# LRRCT domain-containing protein (LRG1), Felis catus

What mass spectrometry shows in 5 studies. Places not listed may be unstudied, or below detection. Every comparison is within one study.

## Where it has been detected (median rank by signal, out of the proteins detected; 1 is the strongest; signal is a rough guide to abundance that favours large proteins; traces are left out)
blood serum [rank 76 of 860 (2 studies, 68 to 85)]
urine [rank 47 of 200 (1 study)]
connective tissue [rank 390 of 1800 (1 study)]
renal medulla [rank 660 of 2400 (1 study)]
renal cortex [rank 1600 of 2600 (1 study)]